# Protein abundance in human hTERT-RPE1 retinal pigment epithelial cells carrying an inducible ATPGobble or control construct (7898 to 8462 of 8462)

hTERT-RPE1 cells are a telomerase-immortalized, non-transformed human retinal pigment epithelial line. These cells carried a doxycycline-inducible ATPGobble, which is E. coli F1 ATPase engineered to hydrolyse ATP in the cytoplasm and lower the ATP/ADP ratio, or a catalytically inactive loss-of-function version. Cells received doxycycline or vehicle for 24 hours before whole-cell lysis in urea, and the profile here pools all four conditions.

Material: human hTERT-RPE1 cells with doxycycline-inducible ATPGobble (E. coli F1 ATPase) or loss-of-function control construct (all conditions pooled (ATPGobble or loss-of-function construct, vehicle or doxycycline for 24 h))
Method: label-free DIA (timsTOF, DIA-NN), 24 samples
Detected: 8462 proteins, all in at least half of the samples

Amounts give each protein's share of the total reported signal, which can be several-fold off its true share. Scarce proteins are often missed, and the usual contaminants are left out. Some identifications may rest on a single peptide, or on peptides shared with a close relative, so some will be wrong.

rank,gene,accession,share (ppm),seen in
7898,ATP10D,Q9P241,2.6,20/24
7899,ZNF771,Q7L3S4,2.6,22/24
7900,ZBTB20,Q9HC78,2.6,22/24
7901,MRNIP,Q6NTE8,2.6,23/24
7902,GEM,P55040,2.6,17/24
7903,MTMR4,Q9NYA4,2.6,19/24
7904,NUFIP1,Q9UHK0,2.6,13/24
7905,DEPDC7,Q96QD5,2.6,20/24
7906,MNT,Q99583,2.6,18/24
7907,SANBR,Q6NSI8,2.6,22/24
7908,KATNIP,O60303,2.6,23/24
7909,DNMT3A,Q9Y6K1,2.5,23/24
7910,RHOQ,P17081,2.5,15/24
7911,BRCA2,P51587,2.5,16/24
7912,EPC1,Q9H2F5,2.5,24/24
7913,RNF166,Q96A37,2.5,22/24
7914,SRGN,P10124,2.5,18/24
7915,ZSCAN30,Q86W11,2.5,17/24
7916,EEIG2,Q5T8I3,2.5,13/24
7917,ANKRD11,Q6UB99,2.5,23/24
7918,ZNF316,A6NFI3,2.5,23/24
7919,ARHGEF35,A5YM69,2.5,24/24
7920,ABCG2,Q9UNQ0,2.5,20/24
7921,TEAD4,Q15561,2.5,20/24
7922,MEIS3,Q99687,2.5,12/24
7923,SLX4IP,Q5VYV7,2.5,21/24
7924,ZC3H10,Q96K80,2.5,22/24
7925,ZNF639,Q9UID6,2.5,24/24
7926,MSL2,Q9HCI7,2.5,17/24
7927,TBC1D14,Q9P2M4,2.5,18/24
7928,ENTPD5,O75356,2.5,23/24
7929,AKIRIN2,Q53H80,2.5,15/24
7930,LENG9,Q96B70,2.5,22/24
7931,YJU2B,P13994,2.5,24/24
7932,ARHGAP24,Q8N264,2.5,22/24
7933,CSNK1G1,Q9HCP0,2.5,18/24
7934,SATB2,Q9UPW6,2.5,22/24
7935,ATP6V0A4,Q9HBG4,2.5,19/24
7936,FERMT1,Q9BQL6,2.5,22/24
7937,BSCL2,Q96G97,2.5,20/24
7938,NOS1AP,O75052,2.5,20/24
7939,SKI,P12755,2.5,19/24
7940,FAM110A,Q9BQ89,2.5,21/24
7941,ZBED3,Q96IU2,2.5,19/24
7942,TAF13,Q15543,2.5,22/24
7943,SH3RF2,Q8TEC5,2.5,19/24
7944,ALAS1,P13196,2.5,23/24
7945,ABHD2,P08910,2.5,15/24
7946,CREB3L2,Q70SY1,2.4,18/24
7947,KIAA1549,Q9HCM3,2.4,22/24
7948,TMEM175,Q9BSA9,2.4,23/24
7949,B4GALNT1,Q00973,2.4,20/24
7950,PCDHB16,Q9NRJ7,2.4,22/24
7951,WDR53,Q7Z5U6,2.4,19/24
7952,PEX12,O00623,2.4,20/24
7953,STX1A,Q16623,2.4,21/24
7954,RWDD2A,Q9UIY3,2.4,21/24
7955,RAB36,O95755,2.4,20/24
7956,ARNT2,Q9HBZ2,2.4,21/24
7957,SMPD2,O60906,2.4,22/24
7958,THBD,P07204,2.4,17/24
7959,NBPF20,P0DPF2,2.4,12/24
7960,ST3GAL1,Q11201,2.4,18/24
7961,CSTPP1,Q9H6J7,2.4,12/24
7962,CELSR2,Q9HCU4,2.4,21/24
7963,PGLYRP2,Q96PD5,2.4,17/24
7964,PNPLA8,Q9NP80,2.4,24/24
7965,UNKL,Q9H9P5,2.4,24/24
7966,TBRG1,Q3YBR2,2.4,19/24
7967,ZBTB2,Q8N680,2.4,19/24
7968,MGA,Q8IWI9,2.4,19/24
7969,VPS54,Q9P1Q0,2.4,24/24
7970,RECQL4,O94761,2.4,23/24
7971,ARAP2,Q8WZ64,2.3,24/24
7972,PRAG1,Q86YV5,2.3,23/24
7973,BCDIN3D,Q7Z5W3,2.3,15/24
7974,ARHGAP32,A7KAX9,2.3,23/24
7975,FAM161A,Q3B820,2.3,22/24
7976,CAV2,P51636,2.3,16/24
7977,RMDN2,Q96LZ7,2.3,22/24
7978,CDKN2D,P55273,2.3,20/24
7979,FABP4,P15090,2.3,19/24
7980,MAPK13,O15264,2.3,20/24
7981,SLC4A8,Q2Y0W8,2.3,23/24
7982,ZCCHC14,Q8WYQ9,2.3,20/24
7983,RHBDF2,Q6PJF5,2.3,16/24
7984,ANPEP,P15144,2.3,12/24
7985,TICAM2,Q86XR7,2.3,22/24
7986,MSANTD4,Q8NCY6,2.3,22/24
7987,AADAT,Q8N5Z0,2.3,18/24
7988,FBXL4,Q9UKA2,2.3,22/24
7989,FMOD,Q06828,2.3,21/24
7990,FAM171A2,A8MVW0,2.3,22/24
7991,AFAP1L1,Q8TED9,2.3,24/24
7992,CENPW,Q5EE01,2.3,19/24
7993,HABP2,Q14520,2.3,17/24
7994,DUSP19,Q8WTR2,2.3,22/24
7995,ST6GALNAC4,Q9H4F1,2.3,19/24
7996,MIS18BP1,Q6P0N0,2.3,21/24
7997,RECQL5,O94762,2.3,17/24
7998,ELK1,P19419,2.2,24/24
7999,TMEM38B,Q9NVV0,2.2,24/24
8000,WHR1,P49842,2.2,23/24
8001,ATXN7L3,Q14CW9,2.2,21/24
8002,NQO2,P16083,2.2,15/24
8003,COMTD1,Q86VU5,2.2,24/24
8004,DMTN,Q08495,2.2,13/24
8005,APEX2,Q9UBZ4,2.2,21/24
8006,MIEF2,Q96C03,2.2,20/24
8007,SFMBT1,Q9UHJ3,2.2,23/24
8008,USP30,Q70CQ3,2.2,17/24
8009,SMIM14,Q96QK8,2.2,20/24
8010,DOLPP1,Q86YN1,2.2,20/24
8011,PPM1D,O15297,2.2,19/24
8012,ZNF358,Q9NW07,2.2,16/24
8013,HERC5,Q9UII4,2.2,20/24
8014,SLC9A8,Q9Y2E8,2.2,14/24
8015,USP42,Q9H9J4,2.2,19/24
8016,IKBKE,Q14164,2.2,21/24
8017,CERS5,Q8N5B7,2.2,22/24
8018,TEX261,Q6UWH6,2.2,19/24
8019,ITGB8,P26012,2.2,19/24
8020,SLC35C2,Q9NQQ7,2.2,22/24
8021,SMIM19,Q96E16,2.2,17/24
8022,TRO,Q12816,2.2,23/24
8023,CXXC5,Q7LFL8,2.2,19/24
8024,PLEKHG5,O94827,2.2,24/24
8025,KCNQ5,Q9NR82,2.1,21/24
8026,C1orf43,Q9BWL3,2.1,15/24
8027,ARMC7,Q9H6L4,2.1,21/24
8028,FANCL,Q9NW38,2.1,21/24
8029,TSKU,Q8WUA8,2.1,16/24
8030,PALM,O75781,2.1,22/24
8031,SLITRK5,O94991,2.1,15/24
8032,LDOC1,O95751,2.1,14/24
8033,SS18L1,O75177,2.1,23/24
8034,SMIM12,Q96EX1,2.1,12/24
8035,RGL1,Q9NZL6,2.1,20/24
8036,FAM193B,Q96PV7,2.1,22/24
8037,SPRY4,Q9C004,2.1,24/24
8038,PPP1R16A,Q96I34,2.1,23/24
8039,F10,P00742,2.1,22/24
8040,PCBD2,Q9H0N5,2.1,21/24
8041,EIF2AK3,Q9NZJ5,2.1,24/24
8042,LHFPL2,Q6ZUX7,2.1,17/24
8043,DAP,P51397,2.1,15/24
8044,SLC10A7,Q0GE19,2.1,18/24
8045,PSD4,Q8NDX1,2.1,24/24
8046,DCAF15,Q66K64,2.1,22/24
8047,SLC4A10,Q6U841,2.1,19/24
8048,HPSE,Q9Y251,2.1,18/24
8049,SGCE,O43556,2,20/24
8050,CCDC85A,Q96PX6,2,22/24
8051,ALG12,Q9BV10,2,18/24
8052,PHC1,P78364,2,22/24
8053,SLC38A9,Q8NBW4,2,19/24
8054,BTD,P43251,2,19/24
8055,DPF1,Q92782,2,22/24
8056,SLX4,Q8IY92,2,20/24
8057,PWWP2A,Q96N64,2,23/24
8058,SLC35D2,Q76EJ3,2,22/24
8059,DAW1,Q8N136,2,15/24
8060,PAX6,P26367,2,20/24
8061,PITPNM2,Q9BZ72,2,18/24
8062,MAST3,O60307,2,19/24
8063,ELFN2,Q5R3F8,2,21/24
8064,ZNF395,Q9H8N7,2,18/24
8065,THAP4,Q8WY91,2,22/24
8066,FBXO31,Q5XUX0,2,21/24
8067,CCDC18,Q5T9S5,2,19/24
8068,CEP68,Q76N32,2,21/24
8069,OSGEPL1,Q9H4B0,2,14/24
8070,CD36,P16671,2,12/24
8071,PRMT6,Q96LA8,2,19/24
8072,KHK,P50053,2,14/24
8073,YBEY,P58557,2,15/24
8074,PCGF1,Q9BSM1,2,15/24
8075,AFF3,P51826,2,18/24
8076,ING1,Q9UK53,2,23/24
8077,TMCO3,Q6UWJ1,2,22/24
8078,DTNB,O60941,2,19/24
8079,MOB1B,Q7L9L4,2,15/24
8080,MEF2C,Q06413,2,17/24
8081,ALKBH7,Q9BT30,1.9,22/24
8082,UBE3D,Q7Z6J8,1.9,20/24
8083,ABCA3,Q99758,1.9,18/24
8084,EFCAB7,A8K855,1.9,14/24
8085,KCNAB2,Q13303,1.9,15/24
8086,SLC35E2B,P0CK96,1.9,21/24
8087,DONSON,Q9NYP3,1.9,20/24
8088,SIRT7,Q9NRC8,1.9,17/24
8089,ZDHHC6,Q9H6R6,1.9,22/24
8090,POLR3H,Q9Y535,1.9,17/24
8091,C6orf132,Q5T0Z8,1.9,23/24
8092,HSCB,Q8IWL3,1.9,17/24
8093,AP1AR,Q63HQ0,1.9,24/24
8094,LTO1,Q8WV07,1.9,19/24
8095,TNFAIP3,P21580,1.9,22/24
8096,TMEM248,Q9NWD8,1.9,16/24
8097,PPRC1,Q5VV67,1.9,21/24
8098,NPHP4,O75161,1.9,13/24
8099,SPINT2,O43291,1.9,20/24
8100,SH3RF3,Q8TEJ3,1.9,22/24
8101,FRS2,Q8WU20,1.9,23/24
8102,PGGHG,Q32M88,1.9,22/24
8103,FBXW9,Q5XUX1,1.9,24/24
8104,AUH,Q13825,1.9,16/24
8105,JMJD7,P0C870,1.9,19/24
8106,C2orf42,Q9NWW7,1.9,19/24
8107,LRP11,Q86VZ4,1.9,17/24
8108,ARL13B,Q3SXY8,1.9,13/24
8109,MMAA,Q8IVH4,1.8,17/24
8110,GNPTAB,Q3T906,1.8,18/24
8111,AOX1,Q06278,1.8,13/24
8112,STRADB,Q9C0K7,1.8,20/24
8113,PRDM2,Q13029,1.8,18/24
8114,S100A2,P29034,1.8,16/24
8115,NAPB,Q9H115,1.8,19/24
8116,KMT2E,Q8IZD2,1.8,17/24
8117,MFSD8,Q8NHS3,1.8,22/24
8118,TMEM120B,A0PK00,1.8,15/24
8119,LTBR,P36941,1.8,22/24
8120,SNTA1,Q13424,1.8,21/24
8121,GLIS1,Q8NBF1,1.8,16/24
8122,PLXNB1,O43157,1.8,21/24
8123,FAM204A,Q9H8W3,1.8,19/24
8124,TAGLN3,Q9UI15,1.8,18/24
8125,UHMK1,Q8TAS1,1.8,17/24
8126,SAMD9,Q5K651,1.8,15/24
8127,KLF5,Q13887,1.8,24/24
8128,MKNK2,Q9HBH9,1.8,16/24
8129,CENPX,A8MT69,1.8,16/24
8130,TTC3,P53804,1.8,13/24
8131,RLF,Q13129,1.8,19/24
8132,ZC4H2,Q9NQZ6,1.8,15/24
8133,CDC6,Q99741,1.8,20/24
8134,ZXDC,Q2QGD7,1.8,19/24
8135,ZBTB7B,O15156,1.7,22/24
8136,KRBOX4,Q5JUW0,1.7,12/24
8137,ERG28,Q9UKR5,1.7,17/24
8138,CCNI,Q14094,1.7,18/24
8139,SALL2,Q9Y467,1.7,18/24
8140,REXO1,Q8N1G1,1.7,20/24
8141,SIX5,Q8N196,1.7,15/24
8142,JPH2,Q9BR39,1.7,14/24
8143,ARSJ,Q5FYB0,1.7,15/24
8144,KDM8,Q8N371,1.7,17/24
8145,RNF139,Q8WU17,1.7,21/24
8146,NRG1,Q02297,1.7,18/24
8147,ZNF407,Q9C0G0,1.7,21/24
8148,ANKRD16,Q6P6B7,1.7,13/24
8149,ETV3,P41162,1.7,22/24
8150,CLCN4,P51793,1.7,17/24
8151,DOCK11,Q5JSL3,1.7,16/24
8152,SENP7,Q9BQF6,1.7,19/24
8153,MAP3K1,Q13233,1.7,22/24
8154,MLLT6,P55198,1.7,23/24
8155,FBXL3,Q9UKT7,1.7,22/24
8156,COQ7,Q99807,1.7,18/24
8157,UBE2Q2,Q8WVN8,1.7,17/24
8158,ATG4C,Q96DT6,1.7,24/24
8159,C2orf76,Q3KRA6,1.7,17/24
8160,ANKRD10,Q9NXR5,1.7,15/24
8161,MTRF1,O75570,1.7,21/24
8162,PET100,P0DJ07,1.7,13/24
8163,MSANTD7,A0A1W2PQ72,1.7,23/24
8164,MIDN,Q504T8,1.6,15/24
8165,CDK14,O94921,1.6,14/24
8166,GRB7,Q14451,1.6,17/24
8167,RNF168,Q8IYW5,1.6,17/24
8168,PODXL2,Q9NZ53,1.6,14/24
8169,KIAA0232,Q92628,1.6,22/24
8170,ARF3,P61204,1.6,13/24
8171,ADAM23,O75077,1.6,16/24
8172,OGG1,O15527,1.6,16/24
8173,DPAGT1,Q9H3H5,1.6,20/24
8174,DSC2,Q02487,1.6,20/24
8175,DZIP3,Q86Y13,1.6,22/24
8176,TRAF4,Q9BUZ4,1.6,19/24
8177,PIGH,Q14442,1.6,15/24
8178,TAF12,Q16514,1.6,18/24
8179,OMA1,Q96E52,1.6,22/24
8180,UBN2,Q6ZU65,1.6,19/24
8181,ERICH1,Q86X53,1.6,24/24
8182,SATB1,Q01826,1.6,21/24
8183,MYSM1,Q5VVJ2,1.6,20/24
8184,UST,Q9Y2C2,1.6,12/24
8185,SIDT2,Q8NBJ9,1.6,16/24
8186,HBP1,O60381,1.6,23/24
8187,TULP4,Q9NRJ4,1.6,23/24
8188,MPHOSPH9,Q99550,1.6,17/24
8189,ALPK1,Q96QP1,1.6,22/24
8190,ADAM22,Q9P0K1,1.6,20/24
8191,CEP83,Q9Y592,1.6,22/24
8192,ODC1,P11926,1.6,16/24
8193,SLC41A3,Q96GZ6,1.6,24/24
8194,GFOD1,Q9NXC2,1.6,13/24
8195,TIRAP,P58753,1.6,18/24
8196,SPATA2,Q9UM82,1.5,20/24
8197,SLC25A46,Q96AG3,1.5,15/24
8198,TADA2A,O75478,1.5,15/24
8199,PXYLP1,Q8TE99,1.5,12/24
8200,PTPRB,P23467,1.5,16/24
8201,E4F1,Q66K89,1.5,22/24
8202,PCGF3,Q3KNV8,1.5,21/24
8203,SLC25A25,Q6KCM7,1.5,14/24
8204,PITPNM3,Q9BZ71,1.5,17/24
8205,FAM117B,Q6P1L5,1.5,19/24
8206,MCM10,Q7L590,1.5,16/24
8207,TWNK,Q96RR1,1.5,21/24
8208,PDZRN3,Q9UPQ7,1.5,18/24
8209,SULT1A3/SULT1A4,P0DMM9,1.5,22/24
8210,TMEM129,A0AVI4,1.5,22/24
8211,KLF10,Q13118,1.5,13/24
8212,LMF1,Q96S06,1.5,17/24
8213,CMC4,P56277,1.5,15/24
8214,ZMIZ2,Q8NF64,1.5,17/24
8215,MFSD14B,Q5SR56,1.5,23/24
8216,MAPK11,Q15759,1.5,17/24
8217,TMEM9,Q9P0T7,1.5,15/24
8218,TLCD1,Q96CP7,1.5,12/24
8219,RREB1,Q92766,1.5,17/24
8220,BTBD7,Q9P203,1.5,12/24
8221,ATP13A2,Q9NQ11,1.5,17/24
8222,SULF1,Q8IWU6,1.5,14/24
8223,ENTPD7,Q9NQZ7,1.5,17/24
8224,CYP27C1,Q4G0S4,1.5,14/24
8225,TBC1D16,Q8TBP0,1.5,12/24
8226,PDSS1,Q5T2R2,1.5,15/24
8227,USP53,Q70EK8,1.5,20/24
8228,DUSP10,Q9Y6W6,1.5,14/24
8229,ARHGAP27,Q6ZUM4,1.5,23/24
8230,EVI2B,P34910,1.5,14/24
8231,RUBCN,Q92622,1.5,18/24
8232,MANEA,Q5SRI9,1.5,19/24
8233,FAM210B,Q96KR6,1.5,24/24
8234,CYB561D2,O14569,1.5,13/24
8235,FNIP2,Q9P278,1.5,18/24
8236,PHF8,Q9UPP1,1.4,22/24
8237,MOCS1,Q9NZB8,1.4,22/24
8238,KMT5A,Q9NQR1,1.4,17/24
8239,MTURN,Q8N3F0,1.4,17/24
8240,WTIP,A6NIX2,1.4,17/24
8241,NCOA1,Q15788,1.4,21/24
8242,C6orf89,Q6UWU4,1.4,12/24
8243,DMTF1,Q9Y222,1.4,20/24
8244,SCNM1,Q9BWG6,1.4,13/24
8245,MLF1,P58340,1.4,17/24
8246,RGS18,Q9NS28,1.4,16/24
8247,APOBEC3F,Q8IUX4,1.4,16/24
8248,REEP2,Q9BRK0,1.4,19/24
8249,IL13RA1,P78552,1.4,18/24
8250,ZNF618,Q5T7W0,1.4,20/24
8251,ZNF384,Q8TF68,1.4,16/24
8252,PAK3,O75914,1.4,21/24
8253,AMN1,Q8IY45,1.4,17/24
8254,CENPP,Q6IPU0,1.4,21/24
8255,TMEM131L,A2VDJ0,1.4,17/24
8256,CREG1,O75629,1.4,14/24
8257,CBX2,Q14781,1.4,15/24
8258,PERP,Q96FX8,1.3,13/24
8259,FKBP1B,P68106,1.3,18/24
8260,OTUD3,Q5T2D3,1.3,22/24
8261,TENT5A,Q96IP4,1.3,14/24
8262,CLN3,Q13286,1.3,16/24
8263,ETAA1,Q9NY74,1.3,22/24
8264,TRIM8,Q9BZR9,1.3,16/24
8265,CC2D2A,Q9P2K1,1.3,21/24
8266,PCGF6,Q9BYE7,1.3,24/24
8267,MANEAL,Q5VSG8,1.3,14/24
8268,SOX11,P35716,1.3,15/24
8269,SETD6,Q8TBK2,1.3,17/24
8270,PDE8A,O60658,1.3,22/24
8271,CLDN12,P56749,1.3,16/24
8272,TMCC1,O94876,1.3,16/24
8273,MID2,Q9UJV3,1.3,21/24
8274,JOSD1,Q15040,1.3,16/24
8275,TCTN1,Q2MV58,1.3,12/24
8276,TSPYL4,Q9UJ04,1.3,20/24
8277,TFEB,P19484,1.3,23/24
8278,ZBTB11,O95625,1.3,20/24
8279,CDYL2,Q8N8U2,1.3,15/24
8280,MZT2A,Q6P582,1.3,13/24
8281,SHQ1,Q6PI26,1.3,13/24
8282,ZBTB14,O43829,1.3,16/24
8283,FAM171B,Q6P995,1.3,14/24
8284,TASP1,Q9H6P5,1.2,16/24
8285,ITGBL1,O95965,1.2,23/24
8286,ZDHHC2,Q9UIJ5,1.2,13/24
8287,NFIA,Q12857,1.2,24/24
8288,TOPORS,Q9NS56,1.2,17/24
8289,WBP1L,Q9NX94,1.2,20/24
8290,CTNNA3,Q9UI47,1.2,14/24
8291,EID2,Q8N6I1,1.2,16/24
8292,AKAP5,P24588,1.2,16/24
8293,DEPDC5,O75140,1.2,23/24
8294,RGS19,P49795,1.2,15/24
8295,ZBED6,P86452,1.2,13/24
8296,SLC17A5,Q9NRA2,1.2,16/24
8297,CPM,P14384,1.2,14/24
8298,ZSCAN18,Q8TBC5,1.2,14/24
8299,SCAP,Q12770,1.2,21/24
8300,NAALADL2,Q58DX5,1.2,14/24
8301,MAPK8IP3,Q9UPT6,1.2,14/24
8302,NACAD,O15069,1.2,15/24
8303,RNF135,Q8IUD6,1.2,15/24
8304,STAP2,Q9UGK3,1.2,22/24
8305,KCTD6,Q8NC69,1.2,15/24
8306,TEN1,Q86WV5,1.2,20/24
8307,NFATC2,Q13469,1.2,12/24
8308,HASPIN,Q8TF76,1.2,15/24
8309,RGS4,P49798,1.2,20/24
8310,DEF8,Q6ZN54,1.1,20/24
8311,SMIM11,P58511,1.1,17/24
8312,DEPDC1,Q5TB30,1.1,16/24
8313,PMP2,P02689,1.1,17/24
8314,REST,Q13127,1.1,16/24
8315,CHD6,Q8TD26,1.1,18/24
8316,MAPK1IP1L,Q8NDC0,1.1,19/24
8317,SELENOW,P63302,1.1,12/24
8318,LRIG1,Q96JA1,1.1,21/24
8319,NKX2-5,P52952,1.1,16/24
8320,TNFAIP8L3,Q5GJ75,1.1,14/24
8321,TRPC4,Q9UBN4,1.1,12/24
8322,EXO1,Q9UQ84,1.1,18/24
8323,HDAC9,Q9UKV0,1.1,20/24
8324,MBD4,O95243,1.1,13/24
8325,ETV5,P41161,1.1,23/24
8326,GK5,Q6ZS86,1.1,14/24
8327,MLLT10,P55197,1.1,16/24
8328,NEK8,Q86SG6,1.1,23/24
8329,PEAR1,Q5VY43,1.1,19/24
8330,PIK3IP1,Q96FE7,1.1,14/24
8331,KBTBD8,Q8NFY9,1.1,16/24
8332,CGNL1,Q0VF96,1.1,17/24
8333,B9D2,Q9BPU9,1,17/24
8334,SNRNP25,Q9BV90,1,15/24
8335,CERK,Q8TCT0,1,15/24
8336,ZNF740,Q8NDX6,1,17/24
8337,EME1,Q96AY2,1,22/24
8338,ADGRL2,O95490,1,12/24
8339,TPRA1,Q86W33,1,15/24
8340,PAPPA,Q13219,1,19/24
8341,NECTIN1,Q15223,1,18/24
8342,GPATCH2L,Q9NWQ4,1,14/24
8343,TMEM39A,Q9NV64,1,14/24
8344,DEAF1,O75398,0.99,19/24
8345,TSPAN5,P62079,0.99,16/24
8346,SMUG1,Q53HV7,0.99,23/24
8347,LMBR1,Q8WVP7,0.99,13/24
8348,NDUFV3,P56181,0.98,12/24
8349,ZNF773,Q6PK81,0.98,14/24
8350,DEDD,O75618,0.97,14/24
8351,ZRANB1,Q9UGI0,0.96,13/24
8352,IFI44,Q8TCB0,0.96,17/24
8353,TET2,Q6N021,0.96,21/24
8354,SOS2,Q07890,0.95,12/24
8355,TCEAL8,Q8IYN2,0.95,18/24
8356,ALS2CL,Q60I27,0.95,14/24
8357,SHPRH,Q149N8,0.94,16/24
8358,ZMAT5,Q9UDW3,0.94,19/24
8359,CEP164,Q9UPV0,0.93,15/24
8360,FAR2,Q96K12,0.93,12/24
8361,TM2D2,Q9BX73,0.93,17/24
8362,ZFYVE28,Q9HCC9,0.92,12/24
8363,DHRS13,Q6UX07,0.92,15/24
8364,BCL9,O00512,0.91,16/24
8365,TOB2,Q14106,0.91,14/24
8366,BHLHE41,Q9C0J9,0.9,13/24
8367,TATDN2,Q93075,0.89,20/24
8368,ZKSCAN4,Q969J2,0.89,15/24
8369,NHLRC3,Q5JS37,0.88,12/24
8370,KAT6B,Q8WYB5,0.88,17/24
8371,SOX13,Q9UN79,0.87,16/24
8372,ZFP36,P26651,0.87,12/24
8373,EEIG1,Q5T9C2,0.87,18/24
8374,TRIM68,Q6AZZ1,0.86,12/24
8375,ZBTB43,O43298,0.86,13/24
8376,IL1RN,P18510,0.86,12/24
8377,LIPT1,Q9Y234,0.86,13/24
8378,SPEG,Q15772,0.85,12/24
8379,PHF20,Q9BVI0,0.84,20/24
8380,NEK2,P51955,0.82,13/24
8381,RTL6,Q6ICC9,0.82,17/24
8382,C1orf74,Q96LT6,0.82,16/24
8383,ZBTB17,Q13105,0.81,18/24
8384,EFNA5,P52803,0.81,14/24
8385,SNRNP48,Q6IEG0,0.81,17/24
8386,NRIP1,P48552,0.81,14/24
8387,ANGPTL4,Q9BY76,0.8,13/24
8388,CDC7,O00311,0.79,12/24
8389,TRIM34,Q9BYJ4,0.79,14/24
8390,NEO1,Q92859,0.79,16/24
8391,LURAP1,Q96LR2,0.79,14/24
8392,ASB7,Q9H672,0.78,20/24
8393,BHMT,Q93088,0.77,14/24
8394,TOB1,P50616,0.76,14/24
8395,AFG1L,Q8WV93,0.76,15/24
8396,TIAM1,Q13009,0.76,16/24
8397,ARL16,Q0P5N6,0.75,13/24
8398,IQCB1,Q15051,0.75,14/24
8399,SEPTIN5,Q99719,0.75,16/24
8400,B4GALT3,O60512,0.74,12/24
8401,NCR3LG1,Q68D85,0.74,12/24
8402,SLC39A3,Q9BRY0,0.74,17/24
8403,TCEA2,Q15560,0.73,17/24
8404,MFSD14A,Q96MC6,0.73,17/24
8405,SERPINI1,Q99574,0.71,15/24
8406,PARP16,Q8N5Y8,0.7,12/24
8407,SNAPC1,Q16533,0.7,17/24
8408,NTNG1,Q9Y2I2,0.7,12/24
8409,HSPBAP1,Q96EW2,0.7,13/24
8410,ZNF362,Q5T0B9,0.68,15/24
8411,ZFP90,Q8TF47,0.68,15/24
8412,TRMO,Q9BU70,0.68,13/24
8413,CALHM2,Q9HA72,0.68,13/24
8414,SLC25A35,Q3KQZ1,0.68,14/24
8415,CGREF1,Q99674,0.67,15/24
8416,LRRC17,Q8N6Y2,0.67,12/24
8417,CCNF,P41002,0.67,12/24
8418,TTLL5,Q6EMB2,0.66,12/24
8419,TENT4A,Q5XG87,0.66,14/24
8420,PEDS1,A5PLL7,0.66,15/24
8421,BDNF,P23560,0.66,19/24
8422,TMEM44,Q2T9K0,0.66,12/24
8423,ZNF526,Q8TF50,0.65,18/24
8424,SETD5,Q9C0A6,0.64,20/24
8425,BRF2,Q9HAW0,0.64,18/24
8426,FBXL7,Q9UJT9,0.62,17/24
8427,ZDHHC24,Q6UX98,0.61,16/24
8428,PPM1M,Q96MI6,0.61,12/24
8429,TFDP2,Q14188,0.61,12/24
8430,PLEKHH3,Q7Z736,0.6,12/24
8431,PRDM8,Q9NQV8,0.58,12/24
8432,INSYN2B,A6NMK8,0.58,13/24
8433,KAZN,Q674X7,0.57,12/24
8434,ZNF317,Q96PQ6,0.57,17/24
8435,ABCC10,Q5T3U5,0.57,12/24
8436,G2E3,Q7L622,0.56,12/24
8437,USP45,Q70EL2,0.55,15/24
8438,GRAMD1B,Q3KR37,0.55,14/24
8439,COL11A1,P12107,0.55,12/24
8440,E2F5,Q15329,0.52,13/24
8441,PTK2B,Q14289,0.51,14/24
8442,ZNF8,P17098,0.51,15/24
8443,C11orf24,Q96F05,0.48,14/24
8444,CDK11A,Q9UQ88,0.48,13/24
8445,AMOT,Q4VCS5,0.47,13/24
8446,CEP70,Q8NHQ1,0.47,15/24
8447,TGIF2,Q9GZN2,0.45,15/24
8448,PRSS12,P56730,0.45,12/24
8449,CASTOR1,Q8WTX7,0.44,22/24
8450,CKB,P12277,0.43,12/24
8451,TMEM39B,Q9GZU3,0.43,13/24
8452,POMGNT2,Q8NAT1,0.43,14/24
8453,GZF1,Q9H116,0.42,17/24
8454,MLX,Q9UH92,0.41,15/24
8455,PYGO1,Q9Y3Y4,0.37,12/24
8456,BMPER,Q8N8U9,0.35,13/24
8457,RAB11A,P62491,0.31,12/24
8458,SMIM8,Q96KF7,0.29,12/24
8459,SPRED3,Q2MJR0,0.28,12/24
8460,ZNF703,Q9H7S9,0.26,13/24
8461,PELI2,Q9HAT8,0.23,12/24
8462,ASB9,Q96DX5,0.096,12/24